LOC_Os03g52840 (Serine hydroxymethyltransferase), Oryza sativa

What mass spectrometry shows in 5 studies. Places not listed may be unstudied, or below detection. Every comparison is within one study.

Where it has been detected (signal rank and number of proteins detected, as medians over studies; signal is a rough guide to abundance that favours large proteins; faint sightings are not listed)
leaf [#33 of 2900 (3 studies, 19 to 45)]
leaf (Oryza sativa with Magnaporthe oryzae) [#51 of 2300 (1 study)]
leaf (Oryza sativa with Schizotetranychus oryzae) [#42 of 510 (1 study)]
shoot (Oryza sativa with Rhizoctonia solani) [#220 of 4300 (1 study)]
shoot [#240 of 4300 (1 study)]
anther [#730 of 2000 (1 study)]